**PTPN23 (Protein tyrosine phosphatase non-receptor type 23), Sus scrofa**

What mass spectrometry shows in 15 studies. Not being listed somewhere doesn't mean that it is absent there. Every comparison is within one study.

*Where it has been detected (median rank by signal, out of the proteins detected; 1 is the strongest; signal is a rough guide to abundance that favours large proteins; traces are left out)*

  endometrium  no. 720 of 5100 (1 study)
  anterior pituitary cells  no. 880 of 6400 (1 study)
  cerebral cortex  no. 970 of 4600 (1 study)
  pituitary gland  no. 1200 of 6400 (1 study)
  caudate nucleus  no. 1400 of 5100 (1 study)
  oocytes  no. 840 of 1700 (1 study)
  kidney  no. 1400 of 3300 (1 study)
  pancreatic ductal organoids  no. 2500 of 8300 (1 study)
  lung lower lobe  no. 1900 of 3200 (1 study)
  pancreas  no. 3000 of 6500 (2 studies, 2800 to 3100)
  lung  no. 3000 of 6100 (1 study)
  liver  no. 2900 of 5600 (1 study)
  lung  no. 2700 of 4600 (1 study)
  longissimus dorsi muscle  no. 3500 of 5100 (1 study)

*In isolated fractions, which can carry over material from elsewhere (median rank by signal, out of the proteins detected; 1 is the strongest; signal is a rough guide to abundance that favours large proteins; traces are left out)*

  seminal plasma, extracellular vesicles  no. 510 of 1800 (1 study)